# Proteome of human MEG-01 megakaryoblastic cells after valproic acid treatment (1 to 450 of 7210)

MEG-01 is a megakaryoblastic cell line from a patient with chronic myeloid leukaemia in blast crisis. In these experiments the cells were cultured for three weeks with 2 mM valproic acid to push them towards megakaryocytic differentiation. Valproic acid is a histone deacetylase inhibitor. The differentiated cells were the source of the platelet-like particles and vesicles studied alongside them.

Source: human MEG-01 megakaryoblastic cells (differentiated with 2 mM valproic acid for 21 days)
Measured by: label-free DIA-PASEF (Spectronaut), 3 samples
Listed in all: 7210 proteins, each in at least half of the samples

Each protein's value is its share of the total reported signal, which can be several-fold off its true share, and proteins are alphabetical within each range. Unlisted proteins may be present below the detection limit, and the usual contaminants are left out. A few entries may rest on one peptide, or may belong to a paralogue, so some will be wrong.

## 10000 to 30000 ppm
Gene	Accession	Protein
H4C1	P62805	Histone H4
MIF	P14174	Macrophage migration inhibitory factor

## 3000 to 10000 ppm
Gene name	Accession	Description
ACTB	P60709	Actin, cytoplasmic 1
ALDOA	P04075	Fructose-bisphosphate aldolase A
ATP5F1A	P25705	ATP synthase F(1) complex subunit alpha, mitochondrial
ATP5F1B	P06576	ATP synthase F(1) complex subunit beta, mitochondrial
CAP1	Q01518	Adenylyl cyclase-associated protein 1
CFL1	P23528	Cofilin-1
EEF1A1	P68104	Elongation factor 1-alpha 1
ENO1	P06733	Alpha-enolase
GAPDH	P04406	Glyceraldehyde-3-phosphate dehydrogenase
H1-4	P10412	Histone H1.4
H2AC11/H2AC7/H2AC12/…	P0C0S8	Histone H2A type 1
H2BC12/H2BC12L/H2BC4	O60814	Histone H2B type 1-K
H3C1	P68431	Histone H3.1
HNRNPA1	P09651	Heterogeneous nuclear ribonucleoprotein A1
HNRNPA2B1	P22626	Heterogeneous nuclear ribonucleoproteins A2/B1
HNRNPD	Q14103	Heterogeneous nuclear ribonucleoprotein D0
HSP90AA1	P07900	Heat shock protein HSP 90-alpha
HSPA1A/HSPA1B	P0DMV8	Heat shock 70 kDa protein 1A
HSPA9	P38646	Stress-70 protein, mitochondrial
LDHA	P00338	L-lactate dehydrogenase A chain
LDHB	P07195	L-lactate dehydrogenase B chain
MDH2	P40926	Malate dehydrogenase, mitochondrial
PFN1	P07737	Profilin-1
PPIA	P62937	Peptidyl-prolyl cis-trans isomerase A
PRDX1	Q06830	Peroxiredoxin-1
RPL14	P50914	Large ribosomal subunit protein eL14
RPL4	P36578	Large ribosomal subunit protein uL4
RPS12	P25398	Small ribosomal subunit protein eS12
RPS27A	P62979	Ubiquitin-ribosomal protein eS31 fusion protein
SLC25A5	P05141	ADP/ATP translocase 2
SNU13	P55769	NHP2-like protein 1
SOD1	P00441	Superoxide dismutase [Cu-Zn]
TPI1	P60174	Triosephosphate isomerase
TUBA1B	P68363	Tubulin alpha-1B chain
TUBB4B	P68371	Tubulin beta-4B chain
VIM	P08670	Vimentin

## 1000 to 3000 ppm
Gene	Protein id	Protein
ACADM	P11310	Medium-chain specific acyl-CoA dehydrogenase, mitochondrial
ACTBL2	Q562R1	Beta-actin-like protein 2
ACTN4	O43707	Alpha-actinin-4
AK2	P54819	Adenylate kinase 2, mitochondrial
ANXA1	P04083	Annexin A1
ANXA2	P07355	Annexin A2
ANXA5	P08758	Annexin A5
APRT	P07741	Adenine phosphoribosyltransferase
ARHGDIA	P52565	Rho GDP-dissociation inhibitor 1
ARHGDIB	P52566	Rho GDP-dissociation inhibitor 2
ASAH1	Q13510	Acid ceramidase
ATP5F1C	P36542	ATP synthase F(1) complex subunit gamma, mitochondrial
ATP5MF	P56134	ATP synthase F(0) complex subunit f, mitochondrial
ATP5PB	P24539	ATP synthase peripheral stalk subunit b, mitochondrial
C1QBP	Q07021	Complement component 1 Q subcomponent-binding protein, mitochondrial
CA1	P00915	Carbonic anhydrase 1
CALR	P27797	Calreticulin
CAPZA1	P52907	F-actin-capping protein subunit alpha-1
CAPZB	P47756	F-actin-capping protein subunit beta
CKB	P12277	Creatine kinase B-type
CORO1A	P31146	Coronin-1A
CRYZ	Q08257	Quinone oxidoreductase
CS	O75390	Citrate synthase, mitochondrial
CYCS	P99999	Cytochrome c
DDX39A	O00148	ATP-dependent RNA helicase DDX39A
DDX39B	Q13838	Spliceosome RNA helicase DDX39B
DDX5	P17844	Probable ATP-dependent RNA helicase DDX5
DECR1	Q16698	2,4-dienoyl-CoA reductase [(3E)-enoyl-CoA-producing], mitochondrial
EEF1G	P26641	Elongation factor 1-gamma
EEF2	P13639	Elongation factor 2
ENO2	P09104	Gamma-enolase
ETFA	P13804	Electron transfer flavoprotein subunit alpha, mitochondrial
ETFB	P38117	Electron transfer flavoprotein subunit beta
EWSR1	Q01844	RNA-binding protein EWS
FAH	P16930	Fumarylacetoacetase
FBH1	Q8NFZ0	F-box DNA helicase 1
FDXR	P22570	NADPH:adrenodoxin oxidoreductase, mitochondrial
FSCN1	Q16658	Fascin
GLI2	P10070	Zinc finger protein GLI2
GPI	P06744	Glucose-6-phosphate isomerase
GSN	P06396	Gelsolin
GSTO1	P78417	Glutathione S-transferase omega-1
H1-5	P16401	Histone H1.5
H3-7	Q5TEC6	Histone H3-7
HADHA	P40939	Trifunctional enzyme subunit alpha, mitochondrial
HADHB	P55084	Trifunctional enzyme subunit beta, mitochondrial
HLA-A	P04439	HLA class I histocompatibility antigen, A alpha chain
HMGB1	P09429	High mobility group protein B1
HMGB2	P26583	High mobility group protein B2
HNRNPC	P07910	Heterogeneous nuclear ribonucleoproteins C1/C2
HNRNPK	P61978	Heterogeneous nuclear ribonucleoprotein K
HNRNPL	P14866	Heterogeneous nuclear ribonucleoprotein L
HNRNPM	P52272	Heterogeneous nuclear ribonucleoprotein M
HNRNPU	Q00839	Heterogeneous nuclear ribonucleoprotein U
HSP90AB1	P08238	Heat shock protein HSP 90-beta
HSP90AB2P	Q58FF8	Putative heat shock protein HSP 90-beta 2
HSP90B1	P14625	Endoplasmin
HSPA5	P11021	Endoplasmic reticulum chaperone BiP
HSPA8	P11142	Heat shock cognate 71 kDa protein
HSPD1	P10809	60 kDa heat shock protein, mitochondrial
HSPE1	P61604	10 kDa heat shock protein, mitochondrial
ILF3	Q12906	Interleukin enhancer-binding factor 3
ITGA2B	P08514	Integrin alpha-IIb
ITGAE	P38570	Integrin alpha-E
KRT20	P35900	Keratin, type I cytoskeletal 20
LCP1	P13796	Plastin-2
LGALS1	P09382	Galectin-1
LMNA	P02545	Prelamin-A/C
LRRC59	Q96AG4	Leucine-rich repeat-containing protein 59
LTF	P02788	Lactotransferrin
MACROH2A1	O75367	Core histone macro-H2A.1
MDH1	P40925	Malate dehydrogenase, cytoplasmic
MSN	P26038	Moesin
NCL	P19338	Nucleolin
NDST1	P52848	Bifunctional heparan sulfate N-deacetylase/N-sulfotransferase 1
NME1	P15531	Nucleoside diphosphate kinase A
NME2	P22392	Nucleoside diphosphate kinase B
NONO	Q15233	Non-POU domain-containing octamer-binding protein
NPM1	P06748	Nucleophosmin
OAT	P04181	Ornithine aminotransferase, mitochondrial
P4HB	P07237	Protein disulfide-isomerase
PA2G4	Q9UQ80	Proliferation-associated protein 2G4
PAFAH1B2	P68402	Platelet-activating factor acetylhydrolase IB subunit alpha2
PDIA3	P30101	Protein disulfide-isomerase A3
PDIA6	Q15084	Protein disulfide-isomerase A6
PGD	P52209	6-phosphogluconate dehydrogenase, decarboxylating
PGK1	P00558	Phosphoglycerate kinase 1
PHB1	P35232	Prohibitin 1
PHB2	Q99623	Prohibitin-2
PKM	P14618	Pyruvate kinase PKM
PNP	P00491	Purine nucleoside phosphorylase
PPIB	P23284	Peptidyl-prolyl cis-trans isomerase B
PRDX3	P30048	Thioredoxin-dependent peroxide reductase, mitochondrial
PRKCSH	P14314	Glucosidase 2 subunit beta
PRKDC	P78527	DNA-dependent protein kinase catalytic subunit
PSME1	Q06323	Proteasome activator complex subunit 1
PTMA	P06454	Prothymosin alpha
RBMX	P38159	RNA-binding motif protein, X chromosome
RDX	P35241	Radixin
RHOC	P08134	Rho-related GTP-binding protein RhoC
RPL18A	Q02543	Large ribosomal subunit protein eL20
RPL24	P83731	Large ribosomal subunit protein eL24
RPL27	P61353	Large ribosomal subunit protein eL27
RPL27A	P46776	Large ribosomal subunit protein uL15
RPL29	P47914	Large ribosomal subunit protein eL29
RPL3	P39023	Large ribosomal subunit protein uL3
RPL31	P62899	Large ribosomal subunit protein eL31
RPL36	Q9Y3U8	Large ribosomal subunit protein eL36
RPL36AL	Q969Q0	Ribosomal protein eL42-like
RPL5	P46777	Large ribosomal subunit protein uL18
RPLP0	P05388	Large ribosomal subunit protein uL10
RPS11	P62280	Small ribosomal subunit protein uS17
RPS13	P62277	Small ribosomal subunit protein uS15
RPS14	P62263	Small ribosomal subunit protein uS11
RPS16	P62249	Small ribosomal subunit protein uS9
RPS18	P62269	Small ribosomal subunit protein uS13
RPS19	P39019	Small ribosomal subunit protein eS19
RPS28	P62857	Small ribosomal subunit protein eS28
RPS7	P62081	Small ribosomal subunit protein eS7
RPS9	P46781	Small ribosomal subunit protein uS4
SFPQ	P23246	Splicing factor, proline- and glutamine-rich
SFXN1	Q9H9B4	Sideroflexin-1
SLC25A3	Q00325	Solute carrier family 25 member 3
SLC25A4	P12235	ADP/ATP translocase 1
SNRPD2	P62316	Small nuclear ribonucleoprotein Sm D2
SNRPD3	P62318	Small nuclear ribonucleoprotein Sm D3
SOD2	P04179	Superoxide dismutase [Mn], mitochondrial
STIP1	P31948	Stress-induced-phosphoprotein 1
TAGLN2	P37802	Transgelin-2
TALDO1	P37837	Transaldolase
TKT	P29401	Transketolase
TPM3	P06753	Tropomyosin alpha-3 chain
TUBB	P07437	Tubulin beta chain
TUFM	P49411	Elongation factor Tu, mitochondrial
TXN	P10599	Thioredoxin
UQCRFS1	P47985	Cytochrome b-c1 complex subunit Rieske, mitochondrial
VASP	P50552	Vasodilator-stimulated phosphoprotein
VCP	P55072	Transitional endoplasmic reticulum ATPase
VDAC1	P21796	Non-selective voltage-gated ion channel VDAC1
VDAC3	Q9Y277	Non-selective voltage-gated ion channel VDAC3
YBX1	P67809	Y-box-binding protein 1
YWHAB	P31946	14-3-3 protein beta/alpha
YWHAE	P62258	14-3-3 protein epsilon
YWHAG	P61981	14-3-3 protein gamma
YWHAQ	P27348	14-3-3 protein theta
YWHAZ	P63104	14-3-3 protein zeta/delta
ZYX	Q15942	Zyxin

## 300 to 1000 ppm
Gene	Accession	Description
ACADVL	P49748	Very long-chain specific acyl-CoA dehydrogenase, mitochondrial
ACAT1	P24752	Acetyl-CoA acetyltransferase, mitochondrial
ACTA2	P62736	Actin, aortic smooth muscle
ACTN1	P12814	Alpha-actinin-1
ACTN2	P35609	Alpha-actinin-2
ACTR3	P61158	Actin-related protein 3
AFG3L2	Q9Y4W6	Mitochondrial inner membrane m-AAA protease component AFG3L2
AHCY	P23526	Adenosylhomocysteinase
AIFM1	O95831	Apoptosis-inducing factor 1, mitochondrial
AKR1A1	P14550	Aldo-keto reductase family 1 member A1
ALDH1A1	P00352	Aldehyde dehydrogenase 1A1
ANP32A	P39687	Acidic leucine-rich nuclear phosphoprotein 32 family member A
ANPEP	P15144	Aminopeptidase N
ANXA6	P08133	Annexin A6
AP2A1	O95782	AP-2 complex subunit alpha-1
ARF4	P18085	ADP-ribosylation factor 4
ARG2	P78540	Arginase-2, mitochondrial
ARPC1B	O15143	Actin-related protein 2/3 complex subunit 1B
ARPC2	O15144	Actin-related protein 2/3 complex subunit 2
ATAD3A	Q9NVI7	ATPase family AAA domain-containing protein 3A
ATP1A1	P05023	Sodium/potassium-transporting ATPase subunit alpha-1
ATP5F1D	P30049	ATP synthase F(1) complex subunit delta, mitochondrial
ATP5ME	P56385	ATP synthase F(0) complex subunit e, mitochondrial
ATP5PO	P48047	ATP synthase peripheral stalk subunit OSCP, mitochondrial
B2M	P61769	Beta-2-microglobulin
BLMH	Q13867	Bleomycin hydrolase
BLVRA	P53004	Biliverdin reductase A
CA2	P00918	Carbonic anhydrase 2
CALB1	P05937	Calbindin
CANX	P27824	Calnexin
CCT2	P78371	T-complex protein 1 subunit beta
CCT3	P49368	T-complex protein 1 subunit gamma
CCT6A	P40227	T-complex protein 1 subunit zeta
CCT6B	Q92526	T-complex protein 1 subunit zeta-2
CCT7	Q99832	T-complex protein 1 subunit eta
CCT8	P50990	T-complex protein 1 subunit theta
CD59	P13987	CD59 glycoprotein
CISD1	Q9NZ45	CDGSH iron-sulfur domain-containing protein 1
CLIC1	O00299	Chloride intracellular channel protein 1
CLTC	Q00610	Clathrin heavy chain 1
CMAS	Q8NFW8	N-acylneuraminate cytidylyltransferase
CNDP2	Q96KP4	Cytosolic non-specific dipeptidase
COX4I1	P13073	Cytochrome c oxidase subunit 4 isoform 1, mitochondrial
CPOX	P36551	Oxygen-dependent coproporphyrinogen-III oxidase, mitochondrial
CPT1A	P50416	Carnitine O-palmitoyltransferase 1, liver isoform
CSRP1	P21291	Cysteine and glycine-rich protein 1
CYB5R3	P00387	NADH-cytochrome b5 reductase 3
CYP11B2	P19099	Cytochrome P450 11B2, mitochondrial
DBN1	Q16643	Drebrin
DCXR	Q7Z4W1	L-xylulose reductase
DDOST	P39656	Dolichyl-diphosphooligosaccharide--protein glycosyltransferase 48 kDa subunit
DDX21	Q9NR30	Nucleolar RNA helicase 2
DHX9	Q08211	ATP-dependent RNA helicase A
DIAPH1	O60610	Protein diaphanous homolog 1
DLD	P09622	Dihydrolipoyl dehydrogenase, mitochondrial
DLST	P36957	Dihydrolipoyllysine-residue succinyltransferase component of 2-oxoglutarate dehydrogenase complex, mitochondrial
DSTN	P60981	Destrin
EEF1B2	P24534	Elongation factor 1-beta
EEF1D	P29692	Elongation factor 1-delta
EIF3C	Q99613	Eukaryotic translation initiation factor 3 subunit C
EIF4A1	P60842	Eukaryotic initiation factor 4A-I
EIF4A2	Q14240	Eukaryotic initiation factor 4A-II
EMD	P50402	Emerin
ERP29	P30040	Endoplasmic reticulum resident protein 29
ETHE1	O95571	Persulfide dioxygenase ETHE1, mitochondrial
FAM162A	Q96A26	Protein FAM162A
FAU	P62861	Ubiquitin-like FUBI-ribosomal protein eS30 fusion protein
FBL	P22087	rRNA 2'-O-methyltransferase fibrillarin
FERMT3	Q86UX7	Fermitin family homolog 3
FH	P07954	Fumarate hydratase, mitochondrial
FKBP4	Q02790	Peptidyl-prolyl cis-trans isomerase FKBP4
FLNA	P21333	Filamin-A
G6PD	P11413	Glucose-6-phosphate 1-dehydrogenase
GANAB	Q14697	Neutral alpha-glucosidase AB
GCKR	Q14397	Glucokinase regulatory protein
GDI2	P50395	Rab GDP dissociation inhibitor beta
GET3	O43681	ATPase GET3
GLO1	Q04760	Lactoylglutathione lyase
GLS	O94925	Glutaminase kidney isoform, mitochondrial
GMPR	P36959	GMP reductase 1
GNAI2	P04899	Guanine nucleotide-binding protein G(i) subunit alpha-2
GNB2	P62879	Guanine nucleotide-binding protein G(I)/G(S)/G(T) subunit beta-2
GNS	P15586	N-acetylglucosamine-6-sulfatase
GOT2	P00505	Aspartate aminotransferase, mitochondrial
GPX1	P07203	Glutathione peroxidase 1
GSTM5	P46439	Glutathione S-transferase Mu 5
GSTP1	P09211	Glutathione S-transferase P
H2AC21	Q8IUE6	Histone H2A type 2-B
H2AX	P16104	Histone H2AX
H2BC20P/H2BC19P	Q6DN03	Putative histone H2B type 2-C
HBG1	P69891	Hemoglobin subunit gamma-1
HK1	P19367	Hexokinase-1
HM13	Q8TCT9	Signal peptide peptidase
HMGN1	P05114	Non-histone chromosomal protein HMG-14
HNRNPA0	Q13151	Heterogeneous nuclear ribonucleoprotein A0
HNRNPA3	P51991	Heterogeneous nuclear ribonucleoprotein A3
HNRNPAB	Q99729	Heterogeneous nuclear ribonucleoprotein A/B
HNRNPDL	O14979	Heterogeneous nuclear ribonucleoprotein D-like
HNRNPF	P52597	Heterogeneous nuclear ribonucleoprotein F
HNRNPH1	P31943	Heterogeneous nuclear ribonucleoprotein H
HNRNPR	O43390	Heterogeneous nuclear ribonucleoprotein R
HNRNPUL2	Q1KMD3	Heterogeneous nuclear ribonucleoprotein U-like protein 2
HP1BP3	Q5SSJ5	Heterochromatin protein 1-binding protein 3
HPGD	P15428	15-hydroxyprostaglandin dehydrogenase [NAD(+)]
HSD17B12	Q53GQ0	Very-long-chain 3-oxoacyl-CoA reductase
HSPA4	P34932	Heat shock 70 kDa protein 4
HYOU1	Q9Y4L1	Hypoxia up-regulated protein 1
IDH2	P48735	Isocitrate dehydrogenase [NADP], mitochondrial
IDH3A	P50213	Isocitrate dehydrogenase [NAD] subunit alpha, mitochondrial
ILF2	Q12905	Interleukin enhancer-binding factor 2
IMMT	Q16891	MICOS complex subunit MIC60
ITGB1	P05556	Integrin beta-1
ITGB3	P05106	Integrin beta-3
KHSRP	Q92945	Far upstream element-binding protein 2
KPNB1	Q14974	Importin subunit beta-1
LAMP2	P13473	Lysosome-associated membrane glycoprotein 2
LAP3	P28838	Cytosol aminopeptidase
LMAN2	Q12907	Vesicular integral-membrane protein VIP36
LMNB1	P20700	Lamin-B1
LONP1	P36776	Lon protease homolog, mitochondrial
LRPPRC	P42704	Leucine-rich PPR motif-containing protein, mitochondrial
LTA4H	P09960	Leukotriene A-4 hydrolase
LYPLA1	O75608	Acyl-protein thioesterase 1
MACROD1	Q9BQ69	ADP-ribose glycohydrolase MACROD1
MARCKS	P29966	Myristoylated alanine-rich C-kinase substrate
MARS1	P56192	Methionine--tRNA ligase, cytoplasmic
MATR3	P43243	Matrin-3
MESD	Q14696	LRP chaperone MESD
MRPL12	P52815	Large ribosomal subunit protein bL12m
MYH10	P35580	Myosin-10
MYH9	P35579	Myosin-9
MYL12A	P19105	Myosin regulatory light chain 12A
MYL4	P12829	Myosin light chain 4
NACA	E9PAV3	Nascent polypeptide-associated complex subunit alpha, muscle-specific form
NARS1	O43776	Asparagine--tRNA ligase, cytoplasmic
NDUFA5	Q16718	NADH dehydrogenase [ubiquinone] 1 alpha subcomplex subunit 5
NHERF1	O14745	Na(+)/H(+) exchange regulatory cofactor NHE-RF1
NIPSNAP3A	Q9UFN0	Protein NipSnap homolog 3A
NIPSNAP3B	Q9BS92	Protein NipSnap homolog 3B
NPEPPS	P55786	Puromycin-sensitive aminopeptidase
NUP205	Q92621	Nuclear pore complex protein Nup205
OLA1	Q9NTK5	Obg-like ATPase 1
PABPC1	P11940	Polyadenylate-binding protein 1
PARK7	Q99497	Parkinson disease protein 7
PCBP1	Q15365	Poly(rC)-binding protein 1
PCBP2	Q15366	Poly(rC)-binding protein 2
PDHA1	P08559	Pyruvate dehydrogenase E1 component subunit alpha, somatic form, mitochondrial
PDHB	P11177	Pyruvate dehydrogenase E1 component subunit beta, mitochondrial
PDIA4	P13667	Protein disulfide-isomerase A4
PDLIM1	O00151	PDZ and LIM domain protein 1
PFKP	Q01813	ATP-dependent 6-phosphofructokinase, platelet type
PGAM1	P18669	Phosphoglycerate mutase 1
PGK2	P07205	Phosphoglycerate kinase 2
PGM2	Q96G03	Phosphopentomutase
PMPCA	Q10713	Mitochondrial-processing peptidase subunit alpha
POTEI	P0CG38	POTE ankyrin domain family member I
PPIF	P30405	Peptidyl-prolyl cis-trans isomerase F, mitochondrial
PPP1CA	P62136	Serine/threonine-protein phosphatase PP1-alpha catalytic subunit
PPP2CB	P62714	Serine/threonine-protein phosphatase 2A catalytic subunit beta isoform
PPP2R1A	P30153	Serine/threonine-protein phosphatase 2A 65 kDa regulatory subunit A alpha isoform
PRDX5	P30044	Peroxiredoxin-5, mitochondrial
PRDX6	P30041	Peroxiredoxin-6
PSMA1	P25786	Proteasome subunit alpha type-1
PSMA6	P60900	Proteasome subunit alpha type-6
PSMB8	P28062	Proteasome subunit beta type-8
PSMC2	P35998	26S proteasome regulatory subunit 7
PSME2	Q9UL46	Proteasome activator complex subunit 2
PTBP1	P26599	Polypyrimidine tract-binding protein 1
PTGES3	Q15185	Prostaglandin E synthase 3
PTGS1	P23219	Prostaglandin G/H synthase 1
RAB11B	Q15907	Ras-related protein Rab-11B
RAB35	Q15286	Ras-related protein Rab-35
RAB5C	P51148	Ras-related protein Rab-5C
RAB7A	P51149	Ras-related protein Rab-7a
RACK1	P63244	Small ribosomal subunit protein RACK1
RAN	P62826	GTP-binding nuclear protein Ran
RAP1B	P61224	Ras-related protein Rap-1b
RBBP7	Q16576	Histone-binding protein RBBP7
RBM8A	Q9Y5S9	RNA-binding protein 8A
RPL10	P27635	Large ribosomal subunit protein uL16
RPL11	P62913	Large ribosomal subunit protein uL5
RPL12	P30050	Large ribosomal subunit protein uL11
RPL15	P61313	Large ribosomal subunit protein eL15
RPL17	P18621	Large ribosomal subunit protein uL22
RPL22	P35268	Large ribosomal subunit protein eL22
RPL23	P62829	Large ribosomal subunit protein uL14
RPL23A	P62750	Large ribosomal subunit protein uL23
RPL26	P61254	Large ribosomal subunit protein uL24
RPL28	P46779	Large ribosomal subunit protein eL28
RPL6	Q02878	Large ribosomal subunit protein eL6
RPL7	P18124	Large ribosomal subunit protein uL30
RPL7A	P62424	Large ribosomal subunit protein eL8
RPL8	P62917	Large ribosomal subunit protein uL2
RPL9	P32969	Large ribosomal subunit protein uL6
RPLP2	P05387	Large ribosomal subunit protein P2
RPN1	P04843	Dolichyl-diphosphooligosaccharide--protein glycosyltransferase subunit 1
RPN2	P04844	Dolichyl-diphosphooligosaccharide--protein glycosyltransferase subunit 2
RPS10	P46783	Small ribosomal subunit protein eS10
RPS15A	P62244	Small ribosomal subunit protein uS8
RPS2	P15880	Small ribosomal subunit protein uS5
RPS20	P60866	Small ribosomal subunit protein uS10
RPS25	P62851	Small ribosomal subunit protein eS25
RPS26	P62854	Small ribosomal subunit protein eS26
RPS3	P23396	Small ribosomal subunit protein uS3
RPS3A	P61247	Small ribosomal subunit protein eS1
RPS4X	P62701	Small ribosomal subunit protein eS4, X isoform
RPS5	P46782	Small ribosomal subunit protein uS7
RPS8	P62241	Small ribosomal subunit protein eS8
RPSA	P08865	Small ribosomal subunit protein uS2
RSL1D1	O76021	Ribosomal L1 domain-containing protein 1
RTN4	Q9NQC3	Reticulon-4
RUVBL1	Q9Y265	RuvB-like 1
SAMSN1	Q9NSI8	SAM domain-containing protein SAMSN-1
SDHA	P31040	Succinate dehydrogenase [ubiquinone] flavoprotein subunit, mitochondrial
SDHB	P21912	Succinate dehydrogenase [ubiquinone] iron-sulfur subunit, mitochondrial
SEC22B	O75396	Vesicle-trafficking protein SEC22b
SEC61B	P60468	Protein transport protein Sec61 subunit beta
SERPINB2	P05120	Plasminogen activator inhibitor 2
SERPINB6	P35237	Serpin B6
SERPINH1	P50454	Serpin H1
SET	Q01105	Protein SET
SF3B2	Q13435	Splicing factor 3B subunit 2
SFXN3	Q9BWM7	Sideroflexin-3
SH3BGRL3	Q9H299	SH3 domain-binding glutamic acid-rich-like protein 3
SHMT2	P34897	Serine hydroxymethyltransferase, mitochondrial
SLC25A11	Q02978	Mitochondrial 2-oxoglutarate/malate carrier protein
SNRNP70	P08621	U1 small nuclear ribonucleoprotein 70 kDa
SNRPA1	P09661	U2 small nuclear ribonucleoprotein A'
SNRPE	P62304	Small nuclear ribonucleoprotein E
SPCS2	Q15005	Signal peptidase complex subunit 2
SRSF1	Q07955	Serine/arginine-rich splicing factor 1
SRSF6	Q13247	Serine/arginine-rich splicing factor 6
SRSF7	Q16629	Serine/arginine-rich splicing factor 7
SRSF9	Q13242	Serine/arginine-rich splicing factor 9
SSB	P05455	Lupus La protein
SSBP1	Q04837	Single-stranded DNA-binding protein, mitochondrial
ST13	P50502	Hsc70-interacting protein
STOM	P27105	Stomatin
SUB1	P53999	Activated RNA polymerase II transcriptional coactivator p15
TARS1	P26639	Threonine--tRNA ligase 1, cytoplasmic
TCP1	P17987	T-complex protein 1 subunit alpha
TFR2	Q9UP52	Transferrin receptor protein 2
TFRC	P02786	Transferrin receptor protein 1
THRAP3	Q9Y2W1	Thyroid hormone receptor-associated protein 3
TLN1	Q9Y490	Talin-1
TMEM109	Q9BVC6	Voltage-gated monoatomic cation channel TMEM109
TPM2	P07951	Tropomyosin beta chain
TPM4	P67936	Tropomyosin alpha-4 chain
TPP1	O14773	Tripeptidyl-peptidase 1
TRIM28	Q13263	Transcription intermediary factor 1-beta
TUBA4A	P68366	Tubulin alpha-4A chain
TUBA4B	Q9H853	Tubulin-like protein alpha-4B
TUBA8	Q9NY65	Tubulin alpha-8 chain
TXNDC5	Q8NBS9	Thioredoxin domain-containing protein 5
U2AF2	P26368	Splicing factor U2AF 65 kDa subunit
UBE2K	P61086	Ubiquitin-conjugating enzyme E2 K
UBE2L3	P68036	Ubiquitin-conjugating enzyme E2 L3
UBE2N	P61088	Ubiquitin-conjugating enzyme E2 N
UBE2V1	Q13404	Ubiquitin-conjugating enzyme E2 variant 1
UQCRC2	P22695	Cytochrome b-c1 complex subunit 2, mitochondrial
VDAC2	P45880	Non-selective voltage-gated ion channel VDAC2
WDR1	O75083	WD repeat-containing protein 1
WDR17	Q8IZU2	WD repeat-containing protein 17
XRCC5	P13010	X-ray repair cross-complementing protein 5
XRCC6	P12956	X-ray repair cross-complementing protein 6

Histones, ribosomal proteins, hnRNPs, chaperones and mitochondrial enzymes lead the list, as expected for a nucleated, metabolically active cell. Classical platelet glycoproteins are not among the most abundant proteins, in line with incomplete terminal differentiation.